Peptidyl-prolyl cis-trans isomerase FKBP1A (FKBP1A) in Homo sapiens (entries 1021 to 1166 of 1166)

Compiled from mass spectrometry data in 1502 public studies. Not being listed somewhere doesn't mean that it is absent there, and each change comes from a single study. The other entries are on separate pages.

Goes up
- 9 days of differentiation vs undifferentiated iPSCs [human iPSC-derived NGN2-induced glial-free excitatory neurons (igNeurons) differentiated from iPSCs]: 2.1-fold (n=3)
- day 40 neurons vs undifferentiated iPSCs [human iPSC-derived NGN2-induced glial-free excitatory neurons (igNeurons) differentiated from iPSCs]: 1.7-fold (n=3)
- iPSC-derived endothelial cells (day 21) vs undifferentiated iPSCs [human iPSC-derived endothelial cells vs human induced pluripotent stem cells]: 3.1-fold (n=3)
- day 7 of neuronal differentiation vs undifferentiated iPSCs [human KOLF2.1J iPSCs differentiated into neurons in culture]: 1.6-fold (n=5)
- day 10 of neuronal differentiation vs undifferentiated iPSCs [human KOLF2.1J iPSCs differentiated into neurons in culture]: 2.8-fold (n=5)
- day 14 of neuronal differentiation vs undifferentiated iPSCs [human KOLF2.1J iPSCs differentiated into neurons in culture]: 3.5-fold (n=5)
- day 21 of neuronal differentiation vs undifferentiated iPSCs [human KOLF2.1J iPSCs differentiated into neurons in culture]: 2.5-fold (n=5)
- day 28 of neuronal differentiation vs undifferentiated iPSCs [human KOLF2.1J iPSCs differentiated into neurons in culture]: 2.3-fold (n=5)
- day 3 vs day 0 of doxycycline-induced NGN3 differentiation [human NGN3-inducible iPSC-derived neurons (NGN3m line) differentiated in culture]: 1.6-fold (n=3)
- ATP6V1E1 knockdown vs non-targeting control [lysosomes isolated by Lyso-IP from human K562 CRISPRi cells (total lysosomal extract)]: 2.6-fold (n=3)
- day 34 vs day 22 of differentiation [kidney organoids differentiated from human induced pluripotent stem cells]: 1.7-fold (n=3)
- lymphocyte-rich hepatocellular carcinoma vs adjacent normal tissue [formalin-fixed paraffin-embedded liver tissue from patients with hepatocellular carcinoma]: 1.8-fold (n=13)
- severe alcohol-related hepatitis vs healthy liver [RIPA-soluble protein fraction of human liver tissue]: 1.6-fold (n=11)
- alcohol-related cirrhosis vs healthy liver [RIPA-soluble protein fraction of human liver tissue]: 2-fold (n=11)
- apalutamide-resistant vs parental [human LNCaP prostate cancer cells grown as 3D organoids in matrix]: 2-fold (n=4)
- M2 macrophages vs monocytes [monocyte-derived myeloid cells from healthy human blood donors vs monocytes from healthy human blood donors]: 1.7-fold (n=3)
- M2a vs M1 polarization, both in 2D culture [human macrophages cultured on type I collagen]: 3.2-fold (n=2)
- cisplatin-resistant vs cisplatin-sensitive [human MDA-MB-231 triple-negative breast cancer cells]: 1.6-fold (n=3)
- palbociclib (7 days) vs DMSO, serum-free medium for the last 24 h [human MDA-MB-231 breast cancer cells]: 1.4-fold (n=3)
- MDA-MB-231 triple-negative breast cancer cells vs non-tumorigenic MCF-10A cells [human MDA-MB-231 breast cancer cells vs human MCF-10A breast epithelial cells]: 2.2-fold (n=9)
- IGF1 supplementation vs none, day 5 of differentiation [primary human myotubes differentiated in culture from skeletal muscle myoblasts in serum-free medium]: 3.8-fold (n=4)
- IGF1 supplementation vs none, day 8 of differentiation [primary human myotubes differentiated in culture from skeletal muscle myoblasts in serum-free medium]: 2.5-fold (n=4)
- IGF1 supplementation vs none, day 9 of differentiation [primary human myotubes differentiated in culture from skeletal muscle myoblasts in serum-free medium]: 2.1-fold (n=4)
- IGF1 supplementation vs none, day 10 of differentiation [primary human myotubes differentiated in culture from skeletal muscle myoblasts in serum-free medium]: 3.5-fold (n=4)
- day 10 vs day 1 of differentiation, with IGF1 [primary human myotubes differentiated in culture from skeletal muscle myoblasts in serum-free medium]: 2.2-fold (n=4)
- RMC-7977 (168 h) vs DMSO [human PANC-1 pancreatic cancer cells]: 1.6-fold (n=3)
- PC3 prostate cancer cells vs benign RWPE-1 cells, both in MEM [human PC3 prostate cancer cells vs human RWPE-1 benign prostate epithelial cells]: 2.2-fold (n=3)
- erythrocytes vs circulating reticulocytes [human erythrocytes isolated from peripheral blood vs human circulating reticulocytes isolated from peripheral blood]: 2.1-fold (n=4)
- palbociclib 6 days vs 2 days [human RPE1 cells arrested in G1 with palbociclib]: 1.6-fold (n=3)
- palbociclib alone (enlarged) vs palbociclib plus Torin1 for 6 days [human RPE1 cells arrested in G1 with palbociclib]: 1.5-fold (n=3)
- rosiglitazone vs DMSO (8 days) [in vitro differentiated human SGBS adipocytes]: 1.7-fold (n=3)
- 10 µM TBBPS vs DMSO (8 days) [in vitro differentiated human SGBS adipocytes]: 1.7-fold (n=4)
- 10-fold excess cysteine vs complete medium (24 h) [human SKBR3 cells]: 1.5-fold (n=3)
- elexacaftor/tezacaftor/ivacaftor therapy (3 months) vs before therapy, in cystic fibrosis [sputum of adults and adolescents]: 2-fold (n=33)
- primary ciliary dyskinesia vs cystic fibrosis before therapy [sputum of adults and adolescents]: 1.7-fold (n=29)
- MZ1-resistant vs parental [human SUM159 breast cancer cells]: 1.6-fold (n=4)
- SW620 vs SW480 cells [human SW620 colorectal adenocarcinoma cells vs human SW480 colorectal adenocarcinoma cells]: 1.3-fold (n=3)
- early-onset Alzheimer's disease vs age-matched cognitively unimpaired younger controls [post-mortem middle temporal lobe grey matter from human donors]: 2.3-fold (n=11)
- late-onset Alzheimer's disease vs age-matched cognitively unimpaired older controls [post-mortem middle temporal lobe grey matter from human donors]: 1.7-fold (n=31)
- TNF plus cycloheximide (4 h) vs before treatment [culture supernatant of human THP-1 cells]: 2.1-fold (n=4)
- TNF plus cycloheximide (24 h) vs before treatment [culture supernatant of human THP-1 cells]: 3-fold (n=4)
- PMA-differentiated M0 macrophages vs undifferentiated THP-1 monocytes [PMA-differentiated human THP-1 macrophages vs human THP-1 cells]: 2.1-fold (n=3)
- CKD stage 5 vs CKD stage 1 [urine of adult people]: 5.7-fold (n=9)

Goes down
- chronic granulomatous disease vs healthy [purified blood neutrophil granulocytes from humans]: 1.6-fold (n=5)
- bone marrow (immature) reticulocytes vs circulating reticulocytes [human bone marrow reticulocytes vs human circulating reticulocytes isolated from peripheral blood]: 2-fold (n=4)
- IKKα knockout vs wild type [human colorectal cancer patient-derived organoid cells]: 2.1-fold (n=3)
- Plasmax vs DMEM culture medium [human CRL-1620 brain cancer cells]: 2.3-fold (n=3)
- STM METTL3 inhibitor vs DMSO [cultured human cells]: 1.6-fold (n=4)
- 120 days of differentiation vs undifferentiated stem cells [human neocortex-derived neuroepithelial stem cell cultures]: 1.9-fold (n=2)
- Barrett's esophagus vs normal esophagus [esophageal biopsies from humans]: 1.8-fold (n=5)
- neoplastic parenchyma vs histologically healthy acinar parenchyma [microdissected parenchymal regions of pancreas from pancreatic ductal adenocarcinoma patients]: 2.3-fold (n=9)
- formalin fixation vs fresh-frozen, 120 min heat incubation [human HEK293 cells]: 2.7-fold (n=4)
- MRPS27 knockout vs wild type [human HEK293 cells]: 1.5-fold (n=4)
- HA-tagged Orf9b expression vs mock, in TOM70 knockdown cells [human HEK293 cells grown on galactose medium]: 2.2-fold (n=4)
- COX6B1 knockout vs wild type [human HEK293 cells]: 1.7-fold (n=3)
- cPDS vs untreated [human HEK293T cells]: 1.6-fold (n=5)
- TIMMDC1 knockout vs wild type [human HEK293T cells]: 1.5-fold (n=3)
- MG132 vs DMSO in cysteine-free medium [human HEK293T cells]: 1.7-fold (n=4)
- day 11 vs day 7 of culture [human hematopoietic stem cells cultured ex vivo]: 1.6-fold (n=4)
- 50 µM mitragynine (24 h) vs DMSO vehicle [human HT-29 colorectal adenocarcinoma cells]: 1.7-fold (n=5)
- iPSC 201B7 vs parental dermal fibroblasts [human induced pluripotent stem cells 201B7 vs human dermal fibroblasts HDF1388 in culture]: 3.5-fold (n=3)
- day 60 vs day 5 of maturation, cTnC D65A mutant [human iPSC-derived cardiomyocytes]: 3.4-fold (n=3)
- IFNγ plus LPS vs IL-4 (48 h) [macrophages differentiated from human induced pluripotent stem cells]: 1.7-fold (n=3)
- day 5 vs day 3 of doxycycline-induced NGN3 differentiation [human NGN3-inducible iPSC-derived neurons (NGN3m line) differentiated in culture]: 2.4-fold (n=3)
- HSV-1 (MOI 1, 5 days) vs mock infection [human iPSC-derived (KOLF2.1J) neurons differentiated for 21 days]: 1.9-fold (n=3)
- day 7 of differentiation vs day 0 iPSCs [human Ff-I01 iPSCs differentiated into hepatocyte-like cells in 2D culture]: 2.9-fold (n=3)
- day 9 of differentiation vs day 0 iPSCs [human Ff-I01 iPSCs differentiated into hepatocyte-like cells in 2D culture]: 2.6-fold (n=3)
- day 11 of differentiation vs day 0 iPSCs [human Ff-I01 iPSCs differentiated into hepatocyte-like cells in 2D culture]: 3.5-fold (n=3)
- day 13 of differentiation vs day 0 iPSCs [human Ff-I01 iPSCs differentiated into hepatocyte-like cells in 2D culture]: 3.1-fold (n=3); this study has 2 more such comparisons
- chronic BRAF-inhibitor resistant vs parental, both DMSO-treated [human K029A melanoma cells]: 2.7-fold (n=3)
- doxycycline-induced expanded PABPN1 (Ala16) vs vehicle [cytosolic fraction of human MB135 myoblasts with inducible PABPN1 Ala16]: 1.5-fold (n=3)
- doxycycline-induced expanded PABPN1 (Ala16) vs vehicle [soluble nuclear fraction of human MB135 myoblasts with inducible PABPN1 Ala16]: 1.6-fold (n=3)
- co-culture with neural progenitor cells vs spheroids alone [human MCF-7 breast cancer cells FACS-sorted from 3D spheroids]: 1.4-fold (n=4)
- PROTAC 5a1 (100 nM, 5 h) vs DMSO [human MV4-11 leukemia cells]: 14-fold (n=4)
- PROTAC 5a1 plus PROTAC 43 (100 nM each, 5 h) vs DMSO [human MV4-11 leukemia cells]: 6.2-fold (n=4)
- PROTAC 5a1 pretreatment vs DMSO pretreatment, both followed by a1dj (10 nM, 2 h) [human MV4-11 leukemia cells]: 13-fold (n=4)
- PROTAC 5a1 plus PROTAC 43 pretreatment vs DMSO pretreatment, both followed by a1dj (10 nM, 2 h) [human MV4-11 leukemia cells]: 6.3-fold (n=4)
- 5 uM brequinar (24 h) vs DMSO [human PaTu-8902 pancreatic cancer cells]: 1.4-fold (n=3)
- long-term zinc treatment vs untreated [human PC-3 prostate cancer cells]: 2.2-fold (n=3)
- day 18 vs day 0 of neuronal induction, 3D culture [human ReNcell neural stem cells differentiated into neurons]: 2.1-fold (n=2)
- differentiated vs undifferentiated, wild type [human SH-SY5Y neuroblastoma cells]: 1.5-fold (n=3)
- retinoic acid in 10% FBS for 6 days vs undifferentiated [human SH-SY5Y neuroblastoma cells]: 1.5-fold (n=3)
- abrocitinib 4 weeks vs before treatment, lesional skin [skin tape strips from adults with moderate-to-severe atopic dermatitis, abrocitinib arm]: 2-fold (n=11)
- 20 nm ammonium gold nanoparticles (15 µg/mL, 24 h) vs untreated [undifferentiated human THP-1 monocytic cells]: 1.5-fold (n=3)
- Semliki Forest virus infection vs mock [human THP-1 cells]: 1.5-fold (n=4)
- PMA (24 h) vs untreated, in CAPN2 knockout cells [human CAPN2-knockout THP-1 cells]: 1.7-fold (n=4)
- stage T2-T3 grade 3 vs stage Ta grade 1 tumours [urothelial bladder cancer tissue from patients]: 1.6-fold (n=6)

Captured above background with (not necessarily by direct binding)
- FLAG-AK2 pull-down vs empty vector pull-down, both SDA crosslinked in cells [anti-FLAG pull-downs from human 293 cells transfected with FLAG-AK2 vs anti-FLAG pull-downs from human 293 cells transfected with empty vector]: 2.6-fold (n=3)
- HA-SARS-CoV-2 ORF3 pull-down vs control pull-down [anti-HA pull-downs from human A549 cells expressing HA-tagged viral proteins]: 9.7-fold (n=4)
- biotin-labelled surface pull-down vs no-biotin control [surface-biotinylated proteins from immortalized human astrocyte cell line]: quantified only in Astro biotin (n=3)
- alkyne probe ABP816 pull-down vs DMSO [streptavidin pull-downs of probe-labelled HEK293 cell lysate]: quantified only in Probe ABP816 (n=3)
- APEX2-HspB2 with equimolar HspB3 vs APEX2-NLS control [streptavidin pull-downs of biotinylated proteins from human HEK293T cells]: 2.8-fold (n=2)
- alk-16 labelling vs DMSO, both hydroxylamine eluted [click chemistry streptavidin pull-downs (hydroxylamine eluted) from human HEK293T cells]: quantified only in alk-16 (n=3)
- NUDT5-3xFlag pull-down vs untagged control pull-down [anti-FLAG pull-downs from human HEK293T cells]: 2.1-fold (n=3, technical repeats)
- NUDT5 Y74F-3xFlag pull-down vs untagged control pull-down [anti-FLAG pull-downs from human HEK293T cells]: 3-fold (n=3, technical repeats)
- HBc-HA pull-down vs empty vector control pull-down [anti-HA pull-downs from human HepG2-NTCP cells transfected with empty vector or HA-tagged hepatitis B virus core protein]: quantified only in HBc-HA (n=3)
- APEX2-CCNF biotinylation with biotin-phenol vs without biotin-phenol [streptavidin pull-downs from human SH-SY5Y cells stably expressing myc-APEX2-CCNF]: quantified only in with biotin-phenol (n=3)

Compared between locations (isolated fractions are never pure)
- primary adipocytes vs stromal vascular fraction [Homo sapiens]: 1.7-fold lower (n=7)
- anion exchange late peak vs protein extract [guanidine-HCl extracts of thoracic aortic aneurysm tissue from patients]: quantified only in Protein extract (n=4)
- blood outgrowth endothelial cells vs umbilical vein endothelial cells, both untreated [Homo sapiens]: 2-fold higher (n=3)
- density fraction 4 (endo-lysosomal-enriched EVs) vs fraction 1 (plasma membrane-enriched EVs) [extracellular vesicles isolated by density gradient from postmortem brain tissue of individuals with Alzheimer's disease]: 1.8-fold lower (n=8)
- density fraction 7 (mitochondria-enriched EVs) vs fraction 4 (endo-lysosomal-enriched EVs) [extracellular vesicles isolated by density gradient from postmortem brain tissue of individuals with Alzheimer's disease]: 1.7-fold lower (n=8)
- density fraction 8 vs fraction 1 [extracellular vesicles isolated by density gradient from postmortem brain tissue of individuals with Alzheimer's disease]: 2.3-fold lower (n=5)
- CAF secretome vs colorectal cancer cell secretome [Homo sapiens culture medium]: 1.4-fold higher (n=9)
- P1 subpopulation vs unfractionated bulk sEVs [Homo sapiens cardiac progenitor cells extracellular vesicles]: 2.7-fold higher (n=4)
- P1 vs P2 subpopulation [small extracellular vesicles from human cardiac progenitor cell cultures, SEC-separated]: 2.8-fold higher (n=4)
- nucleus vs cytosol, resting cells [Homo sapiens CD4+ T cells]: 5.1-fold lower (n=3)
- membrane/organelle fraction vs cytosol, resting cells [Homo sapiens CD4+ T cells]: 3.5-fold lower (n=3)
- CD8+ T cells vs B cells [Homo sapiens]: 1.8-fold lower (n=4)
- isolated cerebral vessels vs bulk cortical tissue [cortical brain tissue of healthy adult humans]: 12-fold lower (n=4)
- nucleus vs cytoplasm in mock-infected cells [Homo sapiens cultured cells]: 3.7-fold lower (n=4)
- embryonic stem cells vs foreskin fibroblasts [Homo sapiens]: 2.8-fold lower (n=3)
- FOXJ1-positive vs FOXJ1-negative epithelium [laser-microdissected epithelial cells from human fallopian tube lesions and high-grade serous carcinoma]: 1.5-fold lower (n=25)
- fibroblastic foci vs IPF alveoli [laser-capture microdissected formalin-fixed lung tissue from humans]: 1.6-fold lower (n=12)
- fibroblasts vs iPSCs [Homo sapiens]: 1.8-fold higher (n=3)
- foreskin fibroblasts vs H9 embryonic stem cells [Homo sapiens]: 1.5-fold higher (n=3)
- foreskin fibroblasts vs HS980 embryonic stem cells [Homo sapiens]: 1.4-fold higher (n=3)
- nuclear vs cytoplasmic fraction, mock-infected [Homo sapiens foreskin fibroblasts]: 27-fold lower (n=3)
- red HAVOC partition vs bulk section [FFPE IDH-wild-type glioblastoma tissue sections]: 1.6-fold lower (n=3)
- HBMEC/ciB vs hCMEC/D3 plasma membrane [Homo sapiens plasma membrane]: 2.6-fold higher (n=3)
- immortalized HCMEC/D3 cells vs primary HBMVEC [Homo sapiens]: 2-fold lower (n=3)
- nuclear fraction vs cytoplasmic fraction [Homo sapiens HEK293F cells]: 3.3-fold lower (n=4)
- microsomes vs cell lysate [human HEK293T cells expressing cleavable epitope-tagged REEP5]: 1.5-fold lower (n=3)
- microsomes vs cell lysate [human HEK293T cells expressing cleavable epitope-tagged SEC61b]: 2.3-fold lower (n=3)
- HLE cells vs PH5CH hepatocytes [Homo sapiens]: 2.2-fold higher (n=3)
- HT-29 cells vs iPSCs [Homo sapiens]: 2-fold higher (n=3)
- HUVECs vs iPSCs [Homo sapiens]: 12-fold higher (n=3)
- KURAMOCHI vs NIHOVCAR3 cells [Homo sapiens]: 3.1-fold higher (n=6)
- liver sinusoidal endothelial cells vs hepatocytes [Homo sapiens]: 7.8-fold higher (n=3)
- low-density vs normal-density neutrophils, both from G-CSF-treated donors [Homo sapiens]: 2.3-fold lower (n=6)
- monocytes vs CD8+ T cells [Homo sapiens]: 2.8-fold higher (n=4)
- nucleus vs whole cell input [human neural stem cells]: 2.4-fold lower (n=4)
- nucleus vs cytosol [human neural stem cells]: 3.8-fold lower (n=4)
- hSYN1::dTomato+ neurons vs SOX2::EGFP+ progenitors at day 40 [Homo sapiens]: 2.1-fold higher (n=3)
- hSYN1::dTomato+ neurons vs SOX2::EGFP+ progenitors at day 60 [Homo sapiens]: 1.4-fold higher (n=3)
- stroma vs tumor epithelium [Homo sapiens]: 1.7-fold higher (n=15)
- red blood cells vs dermal interstitial fluid [Homo sapiens]: 2.7-fold higher (n=5)
- small extracellular vesicles vs cell lysate [human SW480 colorectal cancer cells]: 1.5-fold higher (n=3)
- small membrane-bound remnants vs cell lysate [human SW480 colorectal cancer cells]: 2.2-fold lower (n=3)
- fibroblast-like synoviocytes vs mesenchymal stromal cells [Homo sapiens]: 1.7-fold higher (n=5)
- extruded nanovesicles vs whole cell lysate [Homo sapiens trophectoderm stem cells]: 13-fold lower (n=5)

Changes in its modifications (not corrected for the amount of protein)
- K48 acetylation (P62942): HDAC3 knockout with catalytically inactive HDAC3 vs wild type [human HAP1 cells]: 1.6-fold lower (n=3)
- K53 acetylation (P62942): HDAC3 knockout with catalytically inactive HDAC3 vs wild type [human HAP1 cells]: 1.3-fold lower (n=3)
- S9 phosphorylation (P62942): MRTX1257 (72 h) vs DMSO [human NCI-H358 lung cancer cells]: 1.5-fold lower (n=4)
- S9 phosphorylation (P62942): DYRK1A(WT)-SFB overexpression vs parental [human RPE-1 retinal pigment epithelial cells]: 1.5-fold lower (n=4)
- S9 phosphorylation (P62942): kinase-dead DYRK1A(K188R)-SFB vs wild-type DYRK1A-SFB overexpression [human RPE-1 retinal pigment epithelial cells]: 1.3-fold higher (n=4)